## Rattus norvegicus Ephb6 Ephrin type-B receptor 6

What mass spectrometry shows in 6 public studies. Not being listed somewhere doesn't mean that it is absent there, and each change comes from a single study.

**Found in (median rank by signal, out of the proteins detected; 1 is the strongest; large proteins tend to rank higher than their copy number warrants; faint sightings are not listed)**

- kidney | #2000 of 2900 (1 study)
- hippocampus | #3600 of 8000 (3 studies, 3200 to 5500)
- frontal cortex | #3300 of 5800 (2 studies, 2200 to 4300)

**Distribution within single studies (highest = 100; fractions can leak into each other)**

- brain 100, kidney 25